Oryza sativa RGB1 (Guanine nucleotide-binding protein subunit beta)

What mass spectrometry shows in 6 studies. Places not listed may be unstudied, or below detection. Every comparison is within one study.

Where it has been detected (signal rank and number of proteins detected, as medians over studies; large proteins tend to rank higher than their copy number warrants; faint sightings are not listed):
• leaf (Oryza sativa with Magnaporthe oryzae) — rank 1200 of 2300 (1 study)
• shoot — rank 1800 of 4300 (1 study)
• leaf — rank 2200 of 6800 (4 studies, 1300 to 3200)
• shoot (Oryza sativa with Rhizoctonia solani) — rank 1800 of 4300 (1 study)
• seed — rank 4100 of 6000 (1 study)

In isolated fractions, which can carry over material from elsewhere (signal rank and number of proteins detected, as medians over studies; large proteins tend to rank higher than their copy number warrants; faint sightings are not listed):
• leaf sheath, plasma membrane — rank 280 of 1900 (1 study)
• leaf, plasma membrane — rank 440 of 2000 (1 study)
• etiolated seedling, plasma membrane — rank 410 of 1500 (1 study)
• shoot, extracellular vesicles — rank 860 of 3900 (1 study)

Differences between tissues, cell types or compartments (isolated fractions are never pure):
• seed vs leaf, in Oryza sativa: 2.5× lower (n=3)